Asp-Ala

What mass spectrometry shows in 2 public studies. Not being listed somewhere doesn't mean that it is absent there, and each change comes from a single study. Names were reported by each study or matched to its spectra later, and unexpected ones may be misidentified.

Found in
- urine (Homo sapiens) [1 study]
- cecal contents (Mus musculus) [1 study]
- cecal contents (Mus musculus with Eggerthella lenta) [1 study]
- large intestine contents (Mus musculus) [1 study]
- large intestine contents (Mus musculus with Eggerthella lenta) [1 study]
- small intestine contents (Mus musculus) [1 study]
- small intestine contents (Mus musculus with Eggerthella lenta) [1 study]